Title: IDH3G, Isocitrate dehydrogenase in Canis lupus

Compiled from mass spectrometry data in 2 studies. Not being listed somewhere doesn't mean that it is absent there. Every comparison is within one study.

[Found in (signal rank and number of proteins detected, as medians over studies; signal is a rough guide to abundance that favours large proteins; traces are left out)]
* mammary tumor | rank 1100 of 2000 (1 study)

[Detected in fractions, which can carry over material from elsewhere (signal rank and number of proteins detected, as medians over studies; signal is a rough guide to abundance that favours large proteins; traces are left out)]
* distal colon, mucus | rank 580 of 3600 (1 study)
* duodenum, mucus | rank 960 of 3300 (1 study)